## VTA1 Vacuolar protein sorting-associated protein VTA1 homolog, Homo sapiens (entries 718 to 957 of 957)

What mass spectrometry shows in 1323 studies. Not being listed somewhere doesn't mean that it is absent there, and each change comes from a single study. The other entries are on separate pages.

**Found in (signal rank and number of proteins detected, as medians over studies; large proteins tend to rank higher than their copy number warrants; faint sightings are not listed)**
HFFF-TERT fibroblasts (Homo sapiens with Human betaherpesvirus 5) [rank 2900 of 7000 (2 studies, 1800 to 4100)]
cancer cell lines [rank 3000 of 6900 (2 studies, 2800 to 3100)]
MCF7 and T47D cells [rank 3100 of 7400 (1 study)]
H1792 cells [rank 1900 of 2900 (1 study)]
granulosa cells [rank 2100 of 3400 (3 studies, 1500 to 3300)]
cultured breast cell line [rank 3000 of 6900 (1 study)]
NCI-H838 cells [rank 2000 of 3100 (1 study)]
metastatic pancreatic ductal adenocarcinoma tumor [rank 3000 of 7000 (1 study)]
JJN-3 cells [rank 3300 of 8400 (1 study)]
iPSC-derived cardiac cells [rank 3000 of 6800 (1 study)]
KCNR cells [rank 3400 of 8700 (1 study)]
SCaBER cells [rank 2600 of 5400 (1 study)]
Huh7 cells (Homo sapiens with SARS coronavirus) [rank 2900 of 6500 (1 study)]
Huh7 cells (Homo sapiens with MERS coronavirus) [rank 3000 of 6900 (1 study)]
C-28/I2 cells [rank 2200 of 3800 (1 study)]
A549-ACE2 cells (Homo sapiens with Severe acute respiratory syndrome-related coronavirus) [rank 2700 of 5700 (1 study)]
low-grade serous ovarian cancer cells [rank 2100 of 3400 (1 study)]
mitral valve [rank 2000 of 3000 (1 study)]
ileum [rank 2200 of 3500 (1 study)]
exocrine pancreas parenchyma [rank 2900 of 5900 (1 study)]
VCaP cells [rank 3000 of 6300 (2 studies, 2700 to 3300)]
UPMD2 cells [rank 2100 of 3200 (1 study)]
head and neck squamous cell carcinoma tumor [rank 3600 of 9200 (1 study)]
skin-derived mast cells [rank 2400 of 4100 (1 study)]
iPSC-derived astrocytes [rank 3200 of 6800 (4 studies, 1000 to 3600)]
vertebra bone marrow [rank 2900 of 5400 (1 study)]
bone marrow plasma cells [rank 2800 of 4900 (2 studies, 2400 to 3200)]
paraganglioma [rank 2400 of 3500 (1 study)]
OV231 cells [rank 3400 of 7200 (1 study)]
AML blasts [rank 3100 of 5800 (2 studies, 1700 to 4400)]
iPSC-derived cardioids [rank 2800 of 4600 (1 study)]
pleura [rank 3100 of 5500 (1 study)]
Flp-In T-REx 293 cells [rank 3800 of 8300 (1 study)]
CuFi-5 cells [rank 2600 of 3700 (1 study)]
fibroblasts (Homo sapiens with human cytomegalovirus) [rank 3500 of 6600 (1 study)]
lung microvascular endothelial cells [rank 2900 of 4600 (1 study)]
pelvis bone marrow [rank 3200 of 5500 (1 study)]
HSMM-C3 cells [rank 2800 of 4100 (1 study)]
PEO1 cells [rank 3600 of 6300 (1 study)]
astrocytes (Homo sapiens with Severe acute respiratory syndrome coronavirus 2) [rank 3600 of 5600 (1 study)]
CA1 region of hippocampus [rank 3600 of 5300 (1 study)]
fibroblasts (Homo sapiens with Human betaherpesvirus 5) [rank 4100 of 6900 (1 study)]
testis [rank 3700 of 5700 (1 study)]
MEL202 R625G-DEG cells [rank 4500 of 7900 (1 study)]
1BR3-hTERT cells [rank 4600 of 7400 (1 study)]
proximal tubular epithelial cells [rank 4300 of 6400 (1 study)]

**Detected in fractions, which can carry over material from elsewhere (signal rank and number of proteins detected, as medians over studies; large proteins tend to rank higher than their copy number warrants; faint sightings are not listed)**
Caco-2 cells, extracellular vesicles [rank 43 of 1700 (1 study)]
HUVEC, extracellular vesicles (Homo sapiens with Zika virus) [rank 38 of 660 (1 study)]
culture medium, virions (Mason-Pfizer monkey virus with Homo sapiens) [rank 35 of 140 (1 study)]
foreskin fibroblasts, cytoplasm [rank 240 of 5900 (1 study)]
ARPE-19 cells, extracellular vesicles [rank 140 of 1700 (1 study)]
amniotic fluid, extracellular vesicles [rank 250 of 3400 (3 studies, 220 to 530)]
urine, extracellular vesicles [rank 170 of 1500 (9 studies, middle half 66 to 280)]
AGS cells, extracellular vesicles [rank 180 of 1400 (1 study)]
MCF10A cells, extracellular vesicles [rank 200 of 1500 (2 studies, 85 to 310)]
AGS cells, extracellular vesicles (Homo sapiens with Helicobacter pylori) [rank 210 of 1600 (1 study)]
Expi293F cells, extracellular vesicles [rank 310 of 2900 (1 study)]
16HBE14o- cells, extracellular vesicles [rank 200 of 1200 (1 study)]
HEK293F cells, cytoplasm [rank 450 of 5700 (1 study)]
iPSC-derived motor neurons, synaptosomes [rank 360 of 3300 (1 study)]
COLO 205 cells, extracellular vesicles [rank 290 of 2100 (1 study)]
HEK293T cells, extracellular vesicles [rank 290 of 2100 (3 studies, 280 to 350)]
LAPC-4 cells, extracellular vesicles [rank 500 of 5600 (1 study)]
HEK293T cells, gel filtration complex fractions [rank 280 of 1500 (1 study)]
MDA-MB-231 cells, extracellular vesicles [rank 290 of 1500 (2 studies, 280 to 310)]
OMM2.5 cells, extracellular vesicles [rank 300 of 1600 (1 study)]
seminal plasma, extracellular vesicles [rank 380 of 2200 (1 study)]
C91/PL cells, virions (Homo sapiens with Human T-lymphotropic virus 1) [rank 380 of 2100 (1 study)]
C-33 A cells, cytoplasm [rank 410 of 2300 (1 study)]
MCF7 cells, extracellular vesicles [rank 450 of 2600 (1 study)]
HCT116 cells, extracellular vesicles [rank 380 of 1800 (1 study)]
K562 cells, lysosomal insoluble fraction [rank 560 of 3600 (1 study)]
BEAS-2B cells, cytoplasm [rank 580 of 3800 (1 study)]
frontal cortex, sarkosyl-insoluble fraction [rank 440 of 2100 (1 study)]
fetal cortex cerebroids, soluble ECM fraction [rank 500 of 2800 (1 study)]
NB-EBC1 cells, plasma membrane [rank 680 of 5000 (1 study)]
iPSC-derived astrocytes, extracellular vesicles [rank 580 of 3600 (1 study)]
HT-29 cells, extracellular vesicles [rank 500 of 2300 (1 study)]
neuroblastoma xenograft, plasma membrane [rank 680 of 4400 (1 study)]
naive pluripotent stem cells, chromatin [rank 790 of 5600 (1 study)]
rhabdomyosarcoma cells, membranes [rank 710 of 4500 (1 study)]
IMR-90 cells, insoluble fraction [rank 910 of 7300 (1 study)]
THP-1 cells, culture medium [rank 510 of 2000 (1 study)]
Jurkat cells, extracellular vesicles [rank 750 of 4100 (2 studies, 620 to 880)]
IMR-90 cells, soluble fraction [rank 990 of 7100 (1 study)]
HIPEC cells, extracellular vesicles [rank 560 of 2200 (1 study)]
MIA PaCa-2 cells, soluble fraction [rank 530 of 2000 (1 study)]
fibroblasts, cytosol (Homo sapiens with Murine respirovirus) [rank 920 of 5900 (1 study)]
myoblasts, membranes [rank 660 of 3000 (1 study)]
iPSC-derived astrocytes, extracellular vesicles (Homo sapiens with JC polyomavirus) [rank 740 of 3600 (1 study)]
fetal cortex cerebroids, cellular CHAPS-soluble fraction [rank 640 of 2700 (1 study)]
engineered vascular tissue, ECM-enriched extract (guanidine) [rank 1100 of 7800 (1 study)]
PANC-1 cells, culture medium [rank 670 of 2800 (1 study)]
NGP cells, plasma membrane [rank 930 of 5500 (1 study)]
A549 cells, late endosomes (Homo sapiens with Influenza A virus) [rank 1100 of 7200 (1 study)]
MOLM-14 cells, extracellular vesicles [rank 690 of 2800 (1 study)]
engineered vascular tissue, soluble extract [rank 1200 of 8100 (1 study)]
virions (Zaire ebolavirus with Homo sapiens) [rank 750 of 3300 (1 study)]
HIPEC cells, extracellular vesicles (Homo sapiens with Human betaherpesvirus 5) [rank 620 of 2300 (1 study)]
fibroblasts, cytosol [rank 1000 of 6100 (1 study)]
ascites, extracellular vesicles [rank 710 of 2900 (1 study)]
NLF cells, plasma membrane [rank 890 of 4300 (1 study)]
MRC-5 cells, membranes [rank 720 of 2800 (1 study)]
U937 cells, culture medium [rank 630 of 2100 (1 study)]
NBL-S cells, plasma membrane [rank 960 of 4800 (1 study)]
HEK293 cells, culture medium [rank 720 of 2500 (1 study)]
HEK293T cells, mitochondria [rank 770 of 2800 (1 study)]
HEK293F cells, nucleus [rank 1100 of 5100 (1 study)]
LS1034 cells, culture medium [rank 1200 of 5700 (1 study)]
HCT116 cells, membranes [rank 1000 of 3800 (1 study)]
BLaER1 cells, chromatin [rank 1200 of 4800 (1 study)]
spinal cord, synaptoneurosomes [rank 1300 of 5500 (1 study)]
A549 cells, early endosomes (Homo sapiens with Influenza A virus) [rank 1500 of 7400 (1 study)]
foreskin fibroblasts, nucleus [rank 1200 of 4500 (1 study)]
angular gyrus, sarkosyl-insoluble fraction [rank 1600 of 7500 (1 study)]
IMR-5 cells, plasma membrane [rank 1200 of 4500 (1 study)]
MDA-MB-231 cells, nucleus [rank 1300 of 4600 (1 study)]
SW480 cells, culture medium [rank 1400 of 5100 (1 study)]
cerebral cortex, synaptoneurosomes [rank 1600 of 5400 (1 study)]
cerebral cortex, microvessels [rank 1700 of 6100 (1 study)]

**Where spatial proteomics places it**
cytosol [U2OS cells, Flp-In 293 cells, HEK293 cells, SGBS adipocytes, SGBS preadipocytes, THP-1 cells, iNeurons, HaCaT cells, iPSC-CMs, CFBE41o- cells, A549 cells]

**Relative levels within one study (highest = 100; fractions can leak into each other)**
HBMEC/ciB cells plasma membrane 100, HBMEC/ciB cells crude membranes 69, hCMEC/D3 cells plasma membrane 65, hCMEC/D3 cells crude membranes 47
HCC1599 cells 100, BT-549 cells 95, HCC1937 cells 92, MDA-MB-468 cells 85, down to HCC2157 cells 55
cortical neurons 100, neural progenitor cells 66, induced pluripotent stem cells 45
THP-1 cells 100, MOLM-13 cells 99, UT-7 cells 97, EOL-1 cells 89, down to SD-1 cells 41
A375 cells 100, RPMI-7951 cells 100, SK-MEL-3 cells 67, G-361 cells 66, down to SH-4 cells 45
COR-L24 cells 100, KYSE-270 cells 48, SU.86.86 cells 48, TT cells 47
adipocytes 100, stromal vascular fraction 48, white adipose tissue 34
SNU-182 cells 100, SNU-387 cells 91, Hep3B cells 74, Huh7 cells 73, down to HuH-6 cells 36
NCI-H2030 cells 100, A431 cells 66, Jurkat cells 63, MCF7 cells 56, down to SK-MEL-147 cells 35
AsPC-1 cells 100, PANC-1 cells 88, MIA PaCa-2 cells 87, Panc 10.05 cells 60, down to HPAC cells 43
SNU-182 cells 100, SNU-387 cells 90, Hep3B cells 74, Huh7 cells 74, down to Huh-6 cells 36
NCI-H23 cells culture medium 100, NCI-H1437 cells culture medium 57, NCI-H1975 cells culture medium 44
PANC-1 cells 100, PANC-1 and stellate cell co-culture 90, pancreatic stellate cells 21
NIH:OVCAR-3 cells 100, SK-OV-3 cells 88, KURAMOCHI cells 80, JHOC-5 cells 67, down to A2780 cells 19
fractions of neural stem cells: cytosol 100, whole 87, nucleus 43
fractions of MDA-MB-231 cells: small extracellular vesicles 100, large extracellular vesicles 54, motile vesicles 53, blebbisomes 47

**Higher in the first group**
human 22Rv1 prostate cancer cells | PeS-9 (4 µM, 48 h) vs DMSO vehicle | 1.5-fold (n=3)
extracellular vesicles isolated from human amniotic fluid | term vs second trimester gestation | 2.5-fold (n=6)
large extracellular vesicles isolated from blood plasma of healthy adults | 7 days storage vs immediate processing, citrate tube | 22-fold (n=3)
primary human brain microvascular endothelial cells | paraquat (100 µM, 24 h) vs untreated | 2.3-fold (n=3)
human cerebral organoids derived from stem cells | day 43 vs day 0 of differentiation | 1.3-fold (n=4)
human cerebral organoids derived from stem cells | day 70 vs day 0 of differentiation | 1.6-fold (n=4)
human cerebral organoids derived from stem cells | day 120 vs day 0 of differentiation | 1.6-fold (n=4)
10-week cortical organoids differentiated from human induced pluripotent stem cells vs human induced pluripotent stem cells (UCLiOO017-A-1 line) | cortical organoids (IDMA medium) vs undifferentiated iPSCs | 3.3-fold (n=3)
10-week cortical organoids differentiated from human induced pluripotent stem cells vs human induced pluripotent stem cells (UCLiOO017-A-1 line) | cortical organoids (BrainPhys medium) vs undifferentiated iPSCs | 1.5-fold (n=3)
human neural stem cells differentiated in culture for 14 days vs human neural stem cells in culture | 14 days of differentiation (PBS) vs undifferentiated | 1.6-fold (n=3)
human neocortex-derived neuroepithelial stem cell cultures | 60 days of differentiation vs undifferentiated stem cells | 2-fold (n=3)
human neocortex-derived neuroepithelial stem cell cultures | 90 days of differentiation vs undifferentiated stem cells | 1.7-fold (n=3)
patient-derived GNS166 glioma stem cells cultured as adherent neural stem cell cultures | 5 µM FRB44 vs untreated | 1.7-fold (n=4)
patient-derived GNS166 glioma stem cells cultured as adherent neural stem cell cultures | 5 µM FRB56 vs untreated | 1.9-fold (n=4)
human HCT116 colorectal cancer cells | CSC-enriched spheroids in serum-free 3D culture vs adherent parental cells in serum-containing medium | 1.8-fold (n=3)
mitochondria isolated from human HEK293 cells | GTPBP8 knockout vs wild type | 1.9-fold (n=3)
human HT-29 colorectal adenocarcinoma cells | 25 µM mitragynine (24 h) vs DMSO vehicle | 1.6-fold (n=5)
human imBMEP-A immortalized bone marrow erythroid progenitor cells | day 7 vs day 0 of differentiation | 1.9-fold (n=8)
human hiPSC-derived Ngn2-induced neurons vs human hiPSCs | Ngn2-induced neurons (18 days) vs hiPSCs | 2.1-fold (n=2)
H9 human embryonic stem cells differentiating into induced neurons by NGN2 induction | day 4 vs day 0 of neuronal differentiation | 1.3-fold (n=2)
human iPSC-derived NGN2-induced glial-free excitatory neurons (igNeurons) differentiated from iPSCs | day 40 neurons vs undifferentiated iPSCs | 2.5-fold (n=3)
human KOLF2.1J iPSCs differentiated into neurons in culture | day 28 of neuronal differentiation vs undifferentiated iPSCs | 1.7-fold (n=5)
human jejunal enteroids derived from adult stem cells | apical-out suspension culture vs Matrigel culture, both in differentiation medium for 6 days | 2.1-fold (n=4)
lysosomes isolated by Lyso-IP from human K562 CRISPRi cells (total lysosomal extract) | MYLIP knockdown vs non-targeting control | 2-fold (n=3)
lysosomes isolated by Lyso-IP from human K562 CRISPRi cells (total lysosomal extract) | ATP6V1E1 knockdown vs non-targeting control | 1.6-fold (n=3)
early-stage non-small cell lung cancer tumours | large cell neuroendocrine carcinoma vs adenocarcinoma | 1.4-fold (n=10)
primary non-small cell lung tumours from patients | squamous cell carcinoma vs adenocarcinoma | 1.9-fold (n=24)
serum-free culture medium of human MDA-MB-231 breast cancer cells | palbociclib (7 days) vs DMSO | 1.3-fold (n=3)
pancreatic cells differentiated in vitro from human embryonic stem cell line HUES8 | day 59 duct-like organoids vs day 13 pancreatic progenitors | 1.3-fold (n=3)
laser-microdissected cells from formalin-fixed prostate tissue of a patient with signet ring cell carcinoma | signet ring carcinoma cells vs non-cancerous epithelial cells | 1.7-fold (n=3)
human induced pluripotent stem cell-derived retinal pigment epithelium monolayers | 48 h after enzymatic dissociation vs undissociated monolayer | 1.3-fold (n=3)
human SH-SY5Y neuroblastoma cells | differentiation for 10 days vs undifferentiated, wild type | 1.6-fold (n=3)
full-thickness skin biopsies from leg wounds of healthy older adults | 2 days after wounding vs 1 day after wounding | 1.5-fold (n=14)
full-thickness skin biopsies from leg wounds of healthy older adults | 7 days after wounding vs 1 day after wounding | 1.6-fold (n=14)
extracellular vesicles from human U266 multiple myeloma cells vs extracellular vesicles from human MM.1s multiple myeloma cells | U266 EVs vs MM.1s EVs | 3.1-fold (n=3)

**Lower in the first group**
human A375 melanoma cells | tunicamycin vs untreated, in parental cells | quantified only in parental untreated (n=3, technical repeats)
human A375 melanoma cells | 6-thioguanine vs untreated, in parental cells | quantified only in parental untreated (n=3, technical repeats)
human bone marrow-derived mesenchymal stromal cells expanded in culture | adipogenic differentiation (14 days) vs undifferentiated | 2.2-fold (n=5)
brain tissue from human donors | c9+FTLD-TDP vs healthy control | 1.8-fold (n=10)
esophageal epithelial biopsies from adults | eosinophilic esophagitis vs healthy control | 1.8-fold (n=10)
frontal cortex tissue homogenates from human donors | Alzheimer's disease (Braak 4-6) vs non-demented controls (Braak 0-3) | 1.9-fold (n=30)
frontal cortex tissue homogenates from human donors | cerebral amyloid angiopathy vs non-demented controls (Braak 0-3) | 1.8-fold (n=5)
human HEK293T cells | NDUFB10 knockout vs wild type | 1.6-fold (n=3)
human HFF-1 foreskin fibroblasts | HCMV infection (72 h) vs mock, in wild-type cells | 1.8-fold (n=4)
human induced pluripotent stem cells 201B7 vs human dermal fibroblasts HDF1388 in culture | iPSC 201B7 vs parental dermal fibroblasts | 1.8-fold (n=3)
small extracellular vesicles from the supernatant of human iPSC-derived astrocytes | TNFα and IL-1β stimulation (14 days) vs unstimulated | 1.7-fold (n=5)
human Ff-I01 iPSCs differentiated into hepatocyte-like cells in 2D culture | day 7 of differentiation vs day 0 iPSCs | 1.5-fold (n=3)
human Ff-I01 iPSCs differentiated into hepatocyte-like cells in 2D culture | day 9 of differentiation vs day 0 iPSCs | 1.4-fold (n=3)
human Ff-I01 iPSCs differentiated into hepatocyte-like cells in 2D culture | day 11 of differentiation vs day 0 iPSCs | 1.4-fold (n=3)
human Ff-I01 iPSCs differentiated into hepatocyte-like cells in 2D culture | day 13 of differentiation vs day 0 iPSCs | 1.6-fold (n=3)
human Ff-I01 iPSCs differentiated into hepatocyte-like cells in 2D culture | day 17 of differentiation vs day 0 iPSCs | 2.3-fold (n=2)
immortalized human KM155C25 skeletal muscle satellite cells | differentiation day 3 (72 h) vs proliferating myoblasts (day -1) | 1.3-fold (n=3)
immortalized human KM155C25 skeletal muscle satellite cells | differentiation day 4 (96 h) vs proliferating myoblasts (day -1) | 1.5-fold (n=3)
fresh-frozen tumour tissue from patients with liver or bile duct cancers | hepatocellular carcinoma vs intrahepatic cholangiocarcinoma on normal liver | 2.2-fold (n=6)
human LNCaP prostate cancer cells grown in 2D culture | bicalutamide-resistant vs parental | 2.1-fold (n=3)
human LNCaP prostate cancer cells grown in 2D culture | apalutamide-resistant vs parental | 2.4-fold (n=3)
human LNCaP prostate cancer cells grown as 3D organoids in matrix | bicalutamide-resistant vs parental | 1.8-fold (n=4)
human LNCaP prostate cancer cells grown as 3D organoids in matrix | apalutamide-resistant vs parental | 1.8-fold (n=4)
human LNCaP cells grown in charcoal-stripped serum medium | 10 nM R1881 vs ethanol vehicle | 2.1-fold (n=3)
human MCF7 breast cancer cells | STARD7 shRNA knockdown vs control shRNA | 1.8-fold (n=3)
extracellular vesicles secreted by human MOLM-14 acute myeloid leukemia cells | 100 nM crenolanib vs DMSO control | 1.5-fold (n=3)
extracellular vesicles secreted by human MOLM-14 acute myeloid leukemia cells | 10 nM crenolanib plus 50 nM HPI-1 vs DMSO control | 1.4-fold (n=3)
human SH-SY5Y neuroblastoma cells infected with Trypanosoma cruzi | ST8Sia2 siRNA silencing vs transfection reagent alone, both infected with T. cruzi | quantified only in control (n=3)
patient-derived SU-DIPGXIII diffuse midline glioma cells | FB23-2 (8 µM, 24 h) vs DMSO | 1.7-fold (n=3)
human UM-Chor1 chordoma cells expressing Cas9 | TBXT-inhibiting DARPin D4 vs control DARPin E3_5, both with non-targeting sgRNA | 1.6-fold (n=3)
urine of human adults | Crohn's disease vs healthy controls | 2-fold (n=50)

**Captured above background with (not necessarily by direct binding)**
anti-FLAG pull-downs from human 293 cells transfected with FLAG-AK2 vs anti-FLAG pull-downs from human 293 cells transfected with empty vector | FLAG-AK2 pull-down vs empty vector pull-down, both SDA crosslinked in cells | 2.1-fold (n=3)
pull-downs with NeutrAvidin beads from lysates of human bone marrow stromal cells | 6psHA pull-down vs biotin alone | 8.7-fold (n=5)
streptavidin pull-downs of biotinylated proteins from human cells expressing APEX constructs | APEX-KCNK3 pull-down vs YFP or empty-vector control | quantified only in APEX-KCNK3 (n=3)
anti-GFP pull-downs from human HEK293T cells transiently expressing GFP-fusion proteins | GFP-TRIB2 pull-down vs GFP alone | 4.8-fold (n=3)
anti-HA pull-downs from human HEK293T AIFM1 knockout cells | AIFM1-HA pull-down vs mock | quantified only in AIFM1-HA (n=4)
streptavidin pull-downs of biotin-labelled proteins from MALT1-knockout Jurkat cells reconstituted with UltraID constructs | UltraID-MALT1 wild type vs UltraID-P2A-MALT1 control | quantified only in UltraID-MALT1 wt (n=3)
biotin-azide Neutravidin pull-downs of photo-crosslinked probe-labelled proteins from human SJSA-1 cells | OP-1 probe (10 µM) vs null probe (20 µM) | quantified only in OP-1 probe (n=4)

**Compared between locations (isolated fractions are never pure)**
Homo sapiens | primary adipocytes vs stromal vascular fraction | 1.7-fold higher (n=7)
extracellular vesicles isolated by density gradient from postmortem brain tissue of individuals with Alzheimer's disease | density fraction 4 (endo-lysosomal-enriched EVs) vs fraction 1 (plasma membrane-enriched EVs) | 4.1-fold higher (n=8)
extracellular vesicles isolated by density gradient from postmortem brain tissue of individuals with Alzheimer's disease | density fraction 8 vs fraction 1 | 5.6-fold higher (n=5)
Homo sapiens CD4+ T cells | nucleus vs cytosol, resting cells | 3.9-fold lower (n=3)
Homo sapiens CD4+ T cells | membrane/organelle fraction vs cytosol, resting cells | 3-fold lower (n=3)
cortical brain tissue of healthy adult humans | isolated cerebral vessels vs bulk cortical tissue | 3-fold lower (n=4)
Homo sapiens cultured cells | nucleus vs cytoplasm in mock-infected cells | 8.5-fold lower (n=4)
Homo sapiens foreskin fibroblasts | nuclear vs cytoplasmic fraction, mock-infected | 4.8-fold lower (n=3)
Homo sapiens plasma membrane | HBMEC/ciB vs hCMEC/D3 plasma membrane | 1.5-fold higher (n=3)
Homo sapiens HEK293F cells | nuclear fraction vs cytoplasmic fraction | 2.4-fold lower (n=4)
human HEK293T cells expressing cleavable epitope-tagged SEC61b | microsomes vs cell lysate | 1.8-fold lower (n=3)
Homo sapiens | hepatic stellate cells vs hepatocytes | 4.9-fold higher (n=3)
Homo sapiens iPSC-derived cortical neurons | neurites vs somata, wild-type ZNF804A | 2-fold higher (n=5)
Homo sapiens | KURAMOCHI vs OVSAHO cells | 2-fold higher (n=6)
Homo sapiens | KURAMOCHI vs CAOV3 cells | 1.9-fold higher (n=6)
Homo sapiens | liver sinusoidal endothelial cells vs hepatocytes | 3-fold higher (n=3)
extracellular vesicles from human MDA-MB-231 breast cancer cells | MoVes vs small EVs | 1.8-fold lower (n=3)
human neural stem cells | nucleus vs whole cell input | 2-fold lower (n=4)
human neural stem cells | nucleus vs cytosol | 2.3-fold lower (n=4)
Homo sapiens | hSYN1::dTomato+ neurons vs SOX2::EGFP+ progenitors at day 40 | 1.4-fold higher (n=3)
Homo sapiens | hSYN1::dTomato+ neurons vs SOX2::EGFP+ progenitors at day 60 | 1.4-fold higher (n=3)
human SW480 colorectal cancer cells | small extracellular vesicles vs cell lysate | 2.8-fold higher (n=3)
human SW480 colorectal cancer cells | small membrane-bound remnants vs cell lysate | 1.8-fold higher (n=3)
human SW620 colorectal cancer cells | small extracellular vesicles vs cell lysate | 2.5-fold higher (n=3)
human SW620 colorectal cancer cells | large extracellular vesicles vs cell lysate | 1.7-fold higher (n=3)
human SW620 colorectal cancer cells | small membrane-bound remnants vs cell lysate | 1.6-fold higher (n=3)
Homo sapiens trophectoderm stem cells | extruded nanovesicles vs whole cell lysate | 2.4-fold lower (n=5)

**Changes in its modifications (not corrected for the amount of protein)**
K277 acetylation (Q9NP79): human HAP1 cells | HDAC3 knockout with catalytically inactive HDAC3 vs wild type | 1.6-fold lower (n=3)
K71 acetylation (Q9NP79): human HAP1 cells | HDAC3 knockout with catalytically inactive HDAC3 vs wild type | 1.3-fold lower (n=3)
Y278 phosphorylation (Q9NP79): human OVCAR-8 ovarian cancer cells | brigatinib (2.5 µM, 24 h) vs untreated | 1.7-fold lower (n=3)